**Mus musculus Srp14, Signal recognition particle 14 kDa protein (entries 1 to 164 of 329)**

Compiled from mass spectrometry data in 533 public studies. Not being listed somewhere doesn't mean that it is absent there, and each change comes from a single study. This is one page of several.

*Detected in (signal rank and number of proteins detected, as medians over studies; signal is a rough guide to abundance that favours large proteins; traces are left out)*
pancreas: no. 490 of 7000 (3 studies, 380 to 650)
Paneth cells: no. 710 of 4600 (1 study)
Paneth cells (Mus musculus with Salmonella enterica): no. 740 of 4600 (1 study)
CGR8 cells: no. 870 of 6000 (1 study)
cultured microglia: no. 950 of 7000 (1 study)
Hoxb8 progenitor cells: no. 790 of 4800 (1 study)
spermatocytes: no. 980 of 7000 (1 study)
hematopoietic progenitor cells: no. 960 of 6600 (1 study)
mast cells: no. 980 of 6600 (1 study)
tenocytes: no. 970 of 6200 (1 study)
leukemia stem cells: no. 1000 of 6100 (2 studies, 970 to 1000)
spinal cord neural stem cells: no. 1000 of 5400 (1 study)
forebrain excitatory neurons: no. 950 of 4700 (1 study)
pancreatic cancer organoids: no. 1000 of 5100 (1 study)
Hoxb8-derived macrophages: no. 1100 of 5100 (2 studies, 800 to 1400)
inhibitory forebrain neurons: no. 970 of 3800 (1 study)
IMG microglial cells: no. 1400 of 7700 (2 studies, 1300 to 1500)
cortical GFP-negative cells: no. 1000 of 3900 (2 studies, 500 to 1500)
neuroblastoma tumor: no. 1500 of 8200 (2 studies, 1300 to 1600)
pancreatic islets: no. 1300 of 5700 (6 studies, 1100 to 1500)
natural killer cells: no. 1100 of 4600 (2 studies, 820 to 1400)
CD8+ T cells: no. 1400 of 6600 (13 studies, middle half 970 to 2100)
activated T cells: no. 800 of 2300 (1 study)
LSK hematopoietic stem and progenitor cells: no. 660 of 1500 (1 study)
BV-2 cells: no. 1300 of 6100 (4 studies, 980 to 1800)
neural stem cells: no. 1100 of 4000 (3 studies, 1100 to 1700)
fetal liver HSPCs: no. 1100 of 3800 (1 study)
Hoxb8-derived neutrophils: no. 1200 of 3900 (1 study)
small intestine: no. 1400 of 6000 (2 studies, 840 to 2000)
blood basophils: no. 1100 of 3700 (1 study)
macrophages: no. 1400 of 5500 (2 studies, 1300 to 1500)
preCFU-E bone marrow progenitors: no. 1300 of 4400 (1 study)
hepatoma cells: no. 1800 of 8600 (1 study)
Neuro-2a cells: no. 1400 of 5200 (4 studies, 740 to 1600)
dorsal root ganglion: no. 1700 of 7900 (3 studies, 1700 to 2000)
muscle stem cells: no. 1500 of 5900 (2 studies, 1100 to 1800)
prostate: no. 1100 of 3100 (2 studies, 720 to 1400)
spermatogonia: no. 1500 of 5900 (2 studies, 1200 to 1800)
bEnd.3 cells: no. 1400 of 5300 (2 studies, 1200 to 1700)
T cells: no. 1500 of 6100 (3 studies, 1000 to 2900)
primary myoblasts: no. 1400 of 5000 (2 studies, 820 to 1900)
primary hepatocytes: no. 1400 of 4900 (2 studies, 1200 to 1500)
BMA3.1A7 cells: no. 1500 of 5500 (1 study)
reticulocytes: no. 880 of 2000 (1 study)
preMegE bone marrow progenitors: no. 1300 of 4200 (1 study)
oocytes: no. 1400 of 4700 (2 studies, 1200 to 1600)
hepatocytes: no. 1500 of 5300 (4 studies, 610 to 2400)
LLC cells: no. 1500 of 5500 (1 study)
cecal submucosal edema: no. 940 of 2100 (1 study)
dentate gyrus: no. 1400 of 4700 (1 study)
round spermatids: no. 1700 of 6100 (2 studies, 1500 to 1800)
colon: no. 2000 of 8800 (3 studies, 1300 to 3700)
blood progenitor cells: no. 1900 of 8300 (1 study)
lens: no. 1200 of 3100 (2 studies, 1000 to 1400)
spleen: no. 1800 of 7000 (10 studies, middle half 1500 to 2200)
peritoneal macrophages: no. 1800 of 6800 (1 study)
bone marrow: no. 1700 of 6200 (3 studies, 1300 to 2500)
RAW264.7 cells (Mus musculus with Streptococcus suis): no. 1200 of 2800 (1 study)
calvarial osteoblasts: no. 1500 of 4800 (1 study)
cancer-associated fibroblasts: no. 1600 of 5500 (1 study)
skin fibroblasts: no. 1600 of 5400 (1 study)
MIN6 cells: no. 1700 of 5600 (2 studies, 1500 to 1900)
alveolar macrophages: no. 1400 of 4000 (1 study)
B16 cells: no. 1700 of 5600 (1 study)
naive CD4+ T cells: no. 1400 of 3800 (2 studies, 1100 to 1600)
neural retina: no. 1800 of 6200 (2 studies, 1700 to 1900)
immortalized macrophages: no. 1400 of 3400 (2 studies, 1300 to 1400)
retina: no. 1600 of 4800 (9 studies, middle half 1200 to 1800)
microglia: no. 1800 of 6000 (9 studies, middle half 700 to 2000)
cytotoxic T cells: no. 1900 of 6600 (5 studies, 1600 to 2400)
anterior presomitic mesoderm: no. 2000 of 7500 (1 study)
posterior presomitic mesoderm: no. 2000 of 7400 (1 study)
somites: no. 2100 of 7500 (1 study)
blood myeloid cells: no. 1900 of 6000 (1 study)
activated B cells: no. 2100 of 7800 (2 studies, 2100 to 2200)
intestinal crypts: no. 1500 of 3800 (2 studies, 1200 to 1800)
dentate gyrus granule cell layer: no. 1500 of 3700 (1 study)
γδT17 cells: no. 1900 of 6100 (1 study)
primary neurons: no. 2400 of 9200 (1 study)
thymus: no. 2200 of 7800 (3 studies, 2200 to 2600)
lineage-negative bone marrow cells: no. 1600 of 4000 (1 study)
liver-recruited macrophages: no. 1700 of 4600 (1 study)
quadriceps muscle: no. 1600 of 4200 (2 studies, 250 to 3000)
ovary: no. 2100 of 6900 (2 studies, 400 to 3800)
renal proximal tubule cells: no. 1100 of 2000 (1 study)
kidney tubules: no. 2000 of 6100 (2 studies, 1600 to 2300)
LM3 cells: no. 1900 of 5800 (1 study)
C2C12 myotubes: no. 1500 of 3600 (3 studies, 200 to 1800)
immortalized bone marrow-derived macrophages: no. 1600 of 3900 (4 studies, 1100 to 2100)
pancreatic epithelial cells: no. 1800 of 5400 (1 study)
submandibular gland: no. 1600 of 3900 (1 study)
MutuDC cells: no. 2000 of 6400 (1 study)
liver: no. 1800 of 5300 (62 studies, middle half 1600 to 2300)
bone marrow monocytes: no. 1600 of 4100 (1 study)
intestinal organoids: no. 1900 of 5300 (2 studies, 1600 to 2100)
small cell lung cancer cells: no. 1900 of 5700 (1 study)
bone marrow inflammatory monocytes: no. 2100 of 6700 (1 study)
bone marrow pro/pre-B cells: no. 1700 of 4200 (1 study)
mammary tumor cells: no. 1300 of 2800 (2 studies, 1000 to 1700)
CD4+ T cells: no. 2200 of 7100 (7 studies, 1100 to 4100)
neocortex: no. 1900 of 5100 (1 study)
cardiac outflow tract: no. 2000 of 6200 (1 study)
MEF cells: no. 1900 of 5100 (1 study)
Ba/F3 cells: no. 1800 of 4900 (3 studies, 1500 to 3000)
embryonic fibroblasts: no. 2000 of 5900 (22 studies, middle half 1600 to 2500)
spinal cord macrophages: no. 2400 of 8400 (1 study)
J774A.1 cells: no. 2000 of 5900 (1 study)
hippocampal CA pyramidal cell layer: no. 1600 of 3800 (1 study)
embryonic stem cells: no. 1900 of 5000 (24 studies, middle half 1400 to 2300)
marginal zone B cells: no. 1900 of 4900 (1 study)
splenic marginal zone B cells: no. 1900 of 4900 (1 study)
blastocyst: no. 1800 of 4400 (3 studies, 1400 to 1900)
C2C12 cells: no. 2100 of 6100 (2 studies, 1900 to 2400)
Hoxb8-FL cells: no. 1400 of 2600 (1 study)
thoracic aorta: no. 2400 of 7900 (1 study)
skin: no. 2000 of 5500 (2 studies, 1500 to 2600)
forepaw: no. 1600 of 3500 (1 study)
frontal cortex: no. 2000 of 5400 (2 studies, 1900 to 2200)
pluripotent stem cells: no. 2300 of 7000 (1 study)
mini-oocytes: no. 2200 of 6000 (1 study)
colon (Mus musculus with Citrobacter rodentium): no. 1900 of 4700 (1 study)
peritoneal exudate cells: no. 1900 of 4700 (1 study)
CT26 cells: no. 1300 of 2100 (1 study)
glomerulus: no. 2000 of 5100 (4 studies, 900 to 3800)
bone marrow-derived macrophages: no. 2200 of 5600 (10 studies, middle half 1700 to 2400)
T-cell blasts: no. 1900 of 4100 (1 study)
visceral adipose tissue: no. 2700 of 8700 (1 study)
NIH-3T3 cells: no. 2000 of 4900 (7 studies, 1500 to 2400)
jejunum: no. 2100 of 5400 (3 studies, 1800 to 2400)
CLU177 cells: no. 1900 of 4100 (1 study)
pre-B cells: no. 1600 of 3100 (1 study)
lymph node T cells: no. 2400 of 7000 (1 study)
iKras PDAC cells: no. 2100 of 5100 (1 study)
synovial fluid cells: no. 1600 of 3100 (1 study)
intestine: no. 2600 of 7800 (2 studies, 2500 to 2800)
3T3-L1 adipocytes: no. 1600 of 3000 (1 study)
cortical neurons: no. 2300 of 6000 (5 studies, 1600 to 4000)
sciatic nerve: no. 2500 of 6700 (4 studies, 2000 to 3500)
neural progenitor cells: no. 2100 of 4600 (2 studies, 1500 to 2600)
brain endothelial cells: no. 2000 of 4300 (5 studies, 1300 to 2100)
gastruloids: no. 2200 of 5000 (1 study)
muscle-tendon junction: no. 1800 of 3400 (1 study)
stomach: no. 2700 of 7700 (3 studies, 2400 to 3200)
skeletal muscle: no. 2100 of 4600 (5 studies, 740 to 2400)
pericytes: no. 2200 of 5000 (1 study)
bone marrow neutrophils: no. 2000 of 4000 (3 studies, 1500 to 2200)
B16-F10 cells: no. 2700 of 7400 (1 study)
brown adipose tissue: no. 2300 of 5300 (6 studies, 2200 to 3800)
olfactory bulb: no. 2300 of 5200 (2 studies, 2200 to 2300)
spinal cord stem cell cultures: no. 2200 of 4900 (1 study)
GT1-7 cells: no. 1900 of 3700 (1 study)
RAW264.7 cells: no. 2300 of 5100 (4 studies, 1100 to 3000)
heart left ventricle: no. 2200 of 5000 (3 studies, 1400 to 2800)
kidney medullary cells: no. 2100 of 4200 (1 study)
E0771 cells: no. 2500 of 6000 (1 study)
NSC-34 cells: no. 2500 of 6300 (1 study)
paw skin: no. 2700 of 6900 (2 studies, 2100 to 3200)
Hepa 1-6 cells: no. 2800 of 7800 (1 study)
cerebellum: no. 2600 of 6700 (4 studies, 2100 to 4100)
gonadal white adipocytes: no. 2800 of 7600 (1 study)
naive CD8+ T cells: no. 2200 of 4700 (2 studies, 1700 to 2700)
lung tumor: no. 2200 of 4400 (1 study)
AML12 cells: no. 2500 of 5800 (2 studies, 2200 to 2700)
subcutaneous adipose tissue: no. 3000 of 8700 (1 study)